## Isochorismate synthase MenF (menF), Bacillus subtilis [P23973]

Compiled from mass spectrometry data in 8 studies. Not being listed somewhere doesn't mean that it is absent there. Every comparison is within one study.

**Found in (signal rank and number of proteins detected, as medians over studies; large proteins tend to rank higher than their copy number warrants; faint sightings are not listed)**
  spores  rank 810 of 1800 (1 study)
  pellicle biofilm  rank 1200 of 2500 (1 study)
  spores and germinating cells  rank 940 of 1500 (1 study)
  cultured cells  rank 1000 of 1700 (5 studies, 740 to 1100)

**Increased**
  ymcA deletion vs wild type, late exponential phase [Bacillus subtilis 168 cells grown in LB]: 1.7× (n=4)
  ymcA deletion vs (p)ppGpp0 parent, late exponential phase [Bacillus subtilis 168 cells grown in LB]: 1.6× (n=4)

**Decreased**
  3% ethanol (60 min) vs untreated, in rsbRA/rsbS stop-codon strain [Bacillus subtilis PY79 cells with stop codons in rsbRA and rsbS and deletion of other stressosome components]: 2× (n=3)
  20 h vs 8 h of biofilm growth [pellicle biofilm of Bacillus subtilis NCIB 3610]: 1.8× (n=3)
  32 h vs 8 h of biofilm growth [pellicle biofilm of Bacillus subtilis NCIB 3610]: 2.3× (n=3)